Title: Syt3 (Synaptotagmin-3) in Mus musculus

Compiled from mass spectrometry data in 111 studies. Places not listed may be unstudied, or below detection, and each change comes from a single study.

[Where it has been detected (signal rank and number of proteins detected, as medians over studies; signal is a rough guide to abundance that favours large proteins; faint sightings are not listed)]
* dentate gyrus | #1400 of 3800 (2 studies, 940 to 1800)
* thalamus | #2300 of 8800 (1 study)
* brainstem | #1700 of 5000 (2 studies, 1400 to 2100)
* hippocampus | #1800 of 4700 (32 studies, middle half 1400 to 2100)
* cerebral cortex | #2400 of 6500 (10 studies, middle half 2100 to 2800)
* brain | #2300 of 5800 (32 studies, middle half 2000 to 2700)
* cultured hippocampal neurons | #2000 of 4400 (1 study)
* nucleus accumbens | #2300 of 5400 (1 study)
* prefrontal cortex | #2500 of 6200 (3 studies, 2400 to 2600)
* hypothalamus | #2600 of 6200 (4 studies, 2100 to 2800)
* spinal cord | #1900 of 3300 (3 studies, 730 to 2200)
* striatum | #2700 of 6100 (6 studies, 1700 to 3400)
* ventral tegmental area | #2200 of 3200 (1 study)
* kidney | #3900 of 11000 (1 study)
* cortex | #2500 of 4200 (1 study)
* cortical neurons | #3600 of 8600 (1 study)
* cerebellum | #3500 of 6600 (5 studies, 2500 to 4200)
* hippocampal neurons | #4000 of 7300 (2 studies)
* primary neurons | #5100 of 9200 (1 study)
* forebrain | #4900 of 7600 (1 study)
* retina | #4900 of 7500 (2 studies, 4900 to 5000)

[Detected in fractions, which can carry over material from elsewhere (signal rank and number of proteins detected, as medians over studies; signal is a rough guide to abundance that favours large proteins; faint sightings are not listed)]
* brain, membranes | #660 of 4300 (2 studies, 610 to 720)
* forebrain, integral membranes | #520 of 1900 (1 study)
* hippocampus, synaptosomes | #930 of 5600 (2 studies, 890 to 970)
* brain, synaptic vesicles | #900 of 3100 (1 study)
* cerebral cortex, synaptosomes | #1500 of 8100 (1 study)
* cerebral cortex, synaptoneurosomes | #1700 of 8600 (1 study)

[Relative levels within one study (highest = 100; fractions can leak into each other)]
* brain 100, liver 26, kidney 19
* brain 100, liver 72, kidney 40
* dorsal spinal cord 100
* tectum 100, septum 99, hippocampus 92, frontal cortex 88, down to olfactory bulb 47

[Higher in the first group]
* 4 weeks vs 1 week of age [brain of C57BL/6J mice]: 1.6-fold (n=9)

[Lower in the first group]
* Mfn2 knockout vs control, at 8 weeks [YFP-high sorted Purkinje neurons of mice]: 2-fold (n=3)

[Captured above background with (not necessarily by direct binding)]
* PKA phospho-substrate antibody pull-down vs IgG control [anti-PKA phospho-substrate (RRXS/T) pull-downs from wild-type mouse brain]: quantified only in PKA substrate IP (n=4)
* light irradiation (100 mA) vs no light [biotin-labeled proteins enriched from mouse cerebellum after in vivo photo-proximity labeling with GRID2 nanobody Nb381-DBF and labeling reagent 1]: 3.2-fold (n=2)
* light irradiation (100 mA) vs no light [biotin-labeled proteins enriched from mouse cerebellum after in vivo photo-proximity labeling with GRID2 nanobody Nb381-DBF and labeling reagent 2]: 6-fold (n=2)
* light irradiation (100 mA) vs no light [biotin-labeled proteins enriched from mouse cerebellum after in vivo photo-proximity labeling with GRID2 nanobody Nb381-DBF and labeling reagent 3 (Hyd-PEG4-dBt)]: 4-fold (n=2)
* Nb381-DBF (GRID2-targeted) vs MBF-COOH photosensitizer [biotin-labeled proteins enriched from mouse cerebellum after in vivo photo-proximity labeling with labeling reagent 2]: 6.5-fold (n=2)
* APEX2 labeling vs APEX2-negative control [streptavidin pull-downs from striatum of adult mice with APEX2 expressed in dopaminergic neurons]: quantified only in Str APEX2 (n=4)
* Anxa1-Cre APEX2 pull-down vs Cre-negative control, Lrrk2 G2019S vehicle [streptavidin pull-downs of APEX2-biotinylated proteins from the striatum of adult mice with Anxa1-Cre-targeted dopamine axons]: 14-fold (n=3)

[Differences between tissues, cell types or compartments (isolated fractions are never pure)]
* dorsal spinal cord vs dorsal root ganglia [Mus musculus]: quantified only in Spinal cord (n=6)
* hippocampus vs cerebral cortex [Mus musculus]: 1.6-fold higher (n=16)
* kidney vs brain [Mus musculus]: 5.4-fold lower (n=2)
* kidney vs brain [Mus musculus]: 2.6-fold lower (n=2)
* liver vs brain [Mus musculus]: 3.9-fold lower (n=2)
* liver vs brain [Mus musculus]: 1.4-fold lower (n=2)